# Synaptopodin (SYNPO) in Canis lupus

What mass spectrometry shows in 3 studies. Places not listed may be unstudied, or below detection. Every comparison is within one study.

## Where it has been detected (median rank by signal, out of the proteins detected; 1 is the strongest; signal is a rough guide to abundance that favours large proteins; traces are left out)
- endothelial colony-forming cells | no. 1200 of 7200 (1 study)

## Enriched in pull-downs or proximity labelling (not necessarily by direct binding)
- OSBP-TurboID vs wild-type cells without TurboID [streptavidin pull-downs from canine MDCK cells stably expressing OSBP-TurboID-HA vs streptavidin pull-downs from wild-type canine MDCK cells without TurboID]: quantified only in DMSO (n=3)
- claudin 5 pull-down vs GFP alone [anti-GFP pull-downs from MDCK-C7 cells expressing tagged human claudins or GFP]: 2.5× (n=4)